## Isoprenyl transferase (uppS) in Bordetella pertussis [Q7VYC6]

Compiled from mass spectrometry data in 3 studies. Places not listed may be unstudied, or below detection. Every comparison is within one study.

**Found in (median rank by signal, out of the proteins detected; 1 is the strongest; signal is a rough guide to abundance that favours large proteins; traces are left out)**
  cultured cells  rank 840 of 1900 (2 studies, 660 to 1000)

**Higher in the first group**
  iron-depleted vs iron-replete medium, wild type, in Bordetella pertussis Tohama I cultured in Steiner-Scholte medium: 4× (n=4)
  iron-depleted vs iron-replete medium, hfq mutant, in Bordetella pertussis Tohama I cultured in Steiner-Scholte medium: quantified only in hfq mutant iron-depleted (n=4)
  50 mM MgSO4 modulating conditions vs non-modulating conditions, in wild type, in Bordetella pertussis Tohama I cells grown in Stainer-Scholte medium: 1.5× (n=5)

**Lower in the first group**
  hfq deletion vs wild type, both in iron-replete medium, in Bordetella pertussis Tohama I cultured in Steiner-Scholte medium: quantified only in WT iron-replete (n=4)
  hfq deletion vs wild type, both in iron-depleted medium, in Bordetella pertussis Tohama I cultured in Steiner-Scholte medium: 2× (n=4)